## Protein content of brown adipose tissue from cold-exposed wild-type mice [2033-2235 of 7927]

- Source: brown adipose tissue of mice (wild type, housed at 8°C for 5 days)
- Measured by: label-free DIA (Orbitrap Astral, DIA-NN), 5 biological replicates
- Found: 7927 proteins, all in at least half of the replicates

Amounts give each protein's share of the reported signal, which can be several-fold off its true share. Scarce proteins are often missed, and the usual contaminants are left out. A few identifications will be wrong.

| symbol | accession | amount (ppm) |
| --- | --- | --- |
| Glb1 | P23780 | 27 |
| Rnf126 | Q91YL2 | 27 |
| Nagk | Q9QZ08 | 27 |
| Camk2d | Q6PHZ2 | 27 |
| Rbp4 | Q00724 | 27 |
| Isoc2b | Q9DCC7 | 27 |
| Reep6 | Q9JM62 | 27 |
| Fmo2 | Q8K2I3 | 27 |
| Ddx46 | Q569Z5 | 27 |
| Denr | Q9CQJ6 | 27 |
| Cd200 | O54901 | 27 |
| Serpind1 | P49182 | 27 |
| Cse1l | Q9ERK4 | 27 |
| Tmem126b | Q9D1R1 | 27 |
| Prxl2b | Q9DB60 | 27 |
| Atxn2 | O70305 | 26 |
| Isg15 | Q64339 | 26 |
| Gnpat | P98192 | 26 |
| Tmem30a | Q8VEK0 | 26 |
| Uba2 | Q9Z1F9 | 26 |
| Tm9sf2 | P58021 | 26 |
| Vps4a | Q8VEJ9 | 26 |
| Azgp1 | Q64726 | 26 |
| Eif1ax | Q8BMJ3 | 26 |
| Psme3 | P61290 | 26 |
| S100a16 | Q9D708 | 26 |
| Nlrx1 | Q3TL44 | 26 |
| Serpinf1 | P97298 | 26 |
| Ncln | Q8VCM8 | 26 |
| Erp29 | P57759 | 26 |
| Tmem177 | Q8BPE4 | 26 |
| Skic2 | Q6NZR5 | 26 |
| Cpn2 | Q9DBB9 | 26 |
| Bcr | Q6PAJ1 | 26 |
| Clu | Q06890 | 26 |
| Preb | Q9WUQ2 | 26 |
| Nptn | P97300 | 26 |
| Nt5c2 | Q3V1L4 | 26 |
| Sarnp | Q9D1J3 | 26 |
| Osbpl11 | Q8CI95 | 26 |
| Ndufaf7 | Q9CWG8 | 26 |
| Vps11 | Q91W86 | 26 |
| Gab2 | Q9Z1S8 | 26 |
| Ankrd17 | Q99NH0 | 26 |
| Asph | Q8BSY0 | 26 |
| Rdh14 | Q9ERI6 | 26 |
| Alas1 | Q8VC19 | 26 |
| Aox1 | O54754 | 26 |
| Pde3b | Q61409 | 26 |
| Ndrg1 | Q62433 | 26 |
| Mrps17 | Q9CQE3 | 26 |
| Surf4 | Q64310 | 26 |
| Bola3 | Q8CEI1 | 26 |
| Mrpl27 | Q99N92 | 26 |
| Gfer | P56213 | 26 |
| Thbd | P15306 | 26 |
| Snrpf | P62307 | 26 |
| Slc25a10 | Q9QZD8 | 26 |
| FAM120A | Q6A0A9 | 26 |
| Atp2b4 | Q6Q477 | 26 |
| Tnks1bp1 | P58871 | 26 |
| Ruvbl1 | P60122 | 25 |
| Tfb2m | Q3TL26 | 25 |
| Ctbp1 | O88712 | 25 |
| Lamtor1 | Q9CQ22 | 25 |
| Actl6a | Q9Z2N8 | 25 |
| Tmx1 | Q8VBT0 | 25 |
| Hspa1b | P17879 | 25 |
| Mrps14 | Q9CR88 | 25 |
| Rbbp9 | O88851 | 25 |
| Guf1 | Q8C3X4 | 25 |
| Syne2 | Q6ZWQ0 | 25 |
| Cul1 | Q9WTX6 | 25 |
| Rps29 | P62274 | 25 |
| Cnpy2 | Q9QXT0 | 25 |
| Slc29a1 | Q9JIM1 | 25 |
| Mrps10 | Q80ZK0 | 25 |
| Cyp2e1 | Q05421 | 25 |
| Ubxn1 | Q922Y1 | 25 |
| Parl | Q5XJY4 | 25 |
| Akap12 | Q9WTQ5 | 25 |
| Magt1 | Q9CQY5 | 25 |
| Alg9 | Q8VDI9 | 25 |
| Acy3 | Q91XE4 | 25 |
| Nckap1 | P28660 | 25 |
| Vegfa | Q00731 | 25 |
| Sorbs2 | Q3UTJ2 | 25 |
| Erap1 | Q9EQH2 | 25 |
| Cops7a | Q9CZ04 | 25 |
| Acot4 | Q8BWN8 | 25 |
| Inppl1 | Q6P549 | 25 |
| Slk | O54988 | 25 |
| Dhrs11 | Q3U0B3 | 25 |
| Elmo1 | Q8BPU7 | 25 |
| Srm | Q64674 | 25 |
| Itsn2 | Q9Z0R6 | 25 |
| Uchl3 | Q9JKB1 | 25 |
| Phf11 | A6H5X4 | 25 |
| Spcs2 | Q9CYN2 | 25 |
| Tomm34 | Q9CYG7 | 25 |
| Vasp | P70460 | 25 |
| Stat1 | P42225 | 25 |
| Tgfbi | P82198 | 25 |
| Mrpl20 | Q9CQL4 | 25 |
| Ctbp2 | P56546 | 25 |
| Plaa | P27612 | 24 |
| Tpm4 | Q6IRU2 | 24 |
| P2rx5 | Q91VE2 | 24 |
| Tsn | Q62348 | 24 |
| Tmem223 | Q9CQE2 | 24 |
| Trappc5 | Q9CQA1 | 24 |
| Inmt | P40936 | 24 |
| Arl3 | Q9WUL7 | 24 |
| Ncdn | Q9Z0E0 | 24 |
| Snx1 | Q9WV80 | 24 |
| Map2k2 | Q63932 | 24 |
| Fars2 | Q99M01 | 24 |
| Mcat | Q8R3F5 | 24 |
| Nucb1 | Q02819 | 24 |
| Hnrnpll | Q921F4 | 24 |
| Rab8b | P61028 | 24 |
| Nif3l1 | Q9EQ80 | 24 |
| Rbx1 | P62878 | 24 |
| Txndc5 | Q91W90 | 24 |
| Acbd3 | Q8BMP6 | 24 |
| Galnt2 | Q6PB93 | 24 |
| Smpdl3a | P70158 | 24 |
| Mrpl19 | Q9D338 | 24 |
| Coro7 | Q9D2V7 | 24 |
| Psmd10 | Q9Z2X2 | 24 |
| Hycc2 | Q8C729 | 24 |
| Asl | Q91YI0 | 24 |
| Sf3b1 | Q99NB9 | 24 |
| Pgrmc1 | O55022 | 24 |
| Trappc3 | O55013 | 24 |
| Mpp7 | Q8BVD5 | 24 |
| Serinc1 | Q9QZI8 | 24 |
| Prmt1 | Q9JIF0 | 24 |
| Spag9 | Q58A65 | 24 |
| Hp1bp3 | Q3TEA8 | 24 |
| RtcA | Q9D7H3 | 24 |
| Mrps33 | Q9D2R8 | 24 |
| Nln | Q91YP2 | 24 |
| Mrpl1 | Q99N96 | 23 |
| Tollip | Q9QZ06 | 23 |
| Pald1 | P70261 | 23 |
| Gmppb | Q8BTZ7 | 23 |
| Nup210 | Q9QY81 | 23 |
| Nrp1 | P97333 | 23 |
| Rbp7 | Q9EPC5 | 23 |
| Stx7 | O70439 | 23 |
| Adpgk | Q8VDL4 | 23 |
| Clec10a | P49300 | 23 |
| Npr1 | P18293 | 23 |
| Nipsnap3b | Q9CQE1 | 23 |
| Trmt1 | Q3TX08 | 23 |
| Ca5b | Q9QZA0 | 23 |
| Ctsa | P16675 | 23 |
| Mrpl14 | Q9D1I6 | 23 |
| Atp6v0a1 | Q9Z1G4 | 23 |
| Lars1 | Q8BMJ2 | 23 |
| Gde1 | Q9JL56 | 23 |
| Tmem167a | Q9CR64 | 23 |
| Sntb2 | Q61235 | 23 |
| Tma7 | Q8K003 | 23 |
| Prph | P15331 | 23 |
| Steap3 | Q8CI59 | 23 |
| Slc43a3 | A2AVZ9 | 23 |
| Gfus | P23591 | 23 |
| Cope | O89079 | 23 |
| Npc2 | Q9Z0J0 | 23 |
| Plaat3 | Q8R3U1 | 23 |
| Esyt2 | Q3TZZ7 | 23 |
| Mup1 | P11588 | 23 |
| Podxl | Q9R0M4 | 23 |
| Ppp2r1b | Q7TNP2 | 23 |
| Npepl1 | Q6NSR8 | 23 |
| Aldh3b1 | Q80VQ0 | 23 |
| Armc10 | Q9D0L7 | 23 |
| Nme3 | Q9WV85 | 23 |
| Dctn3 | Q9Z0Y1 | 23 |
| Arpc5l | Q9D898 | 23 |
| Ilf2 | Q9CXY6 | 23 |
| Rbms1 | Q91W59 | 23 |
| Pex16 | Q91XC9 | 23 |
| Ighv1-62-3/Ighv1-72 | P01754 | 23 |
| Ndufab1 | Q9CR21 | 23 |
| Rbpms | Q9WVB0 | 23 |
| Uqcc2 | Q9CQY6 | 23 |
| Ogn | Q62000 | 23 |
| Nat8l | Q3UGX3 | 23 |
| Kpna4 | O35343 | 23 |
| Polr2c | P97760 | 23 |
| Pafah1b2 | Q61206 | 23 |
| Hdac1 | O09106 | 23 |
| Acsl4 | Q9QUJ7 | 23 |
| Ano10 | Q8BH79 | 22 |
| Vps35l | Q8BWQ6 | 22 |
| Rcc1 | Q8VE37 | 22 |
| Prkag2 | Q91WG5 | 22 |
| Slc25a32 | Q8BMG8 | 22 |
| Ist1 | Q9CX00 | 22 |
| Sidt2 | Q8CIF6 | 22 |